Title: CCBL1 – Kynurenine--oxoglutarate transaminase 1 in Homo sapiens

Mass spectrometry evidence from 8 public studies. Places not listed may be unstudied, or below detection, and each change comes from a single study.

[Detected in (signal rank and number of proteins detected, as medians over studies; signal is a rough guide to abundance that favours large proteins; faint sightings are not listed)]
- prefrontal cortex | #3600 of 8500 (1 study)
- MDA-MB-231 cells | #4100 of 6600 (1 study)
- LM2 cells | #4900 of 7100 (1 study)
- SUM159PT cells | #5000 of 7200 (1 study)

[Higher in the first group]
- pancreatic cells differentiated in vitro from human embryonic stem cell line HUES8 | day 59 duct-like organoids vs day 13 pancreatic progenitors | 1.3x (n=3)
- human PaTu-8902 pancreatic cancer cells | 500 nM brequinar (7 days) vs DMSO | 2.5x (n=3)
- human PaTu-8902 pancreatic cancer cells | 5 uM brequinar (7 days) vs DMSO | 2.3x (n=3)

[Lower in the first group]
- human Flp-In T-REx HEK293 cells inducibly expressing V5-FLAG-tagged GCase or empty vector | L444P GCase overexpression vs empty vector | 1.3x (n=2)
- human Ff-I01 iPSCs differentiated into hepatocyte-like cells in 2D culture | day 4 of differentiation vs day 0 iPSCs | 1.6x (n=2)
- human Ff-I01 iPSCs differentiated into hepatocyte-like cells in 2D culture | day 7 of differentiation vs day 0 iPSCs | 2.8x (n=3)
- human Ff-I01 iPSCs differentiated into hepatocyte-like cells in 2D culture | day 9 of differentiation vs day 0 iPSCs | 2.6x (n=3)
- human Ff-I01 iPSCs differentiated into hepatocyte-like cells in 2D culture | day 11 of differentiation vs day 0 iPSCs | 2.4x (n=3); this study has 3 more such comparisons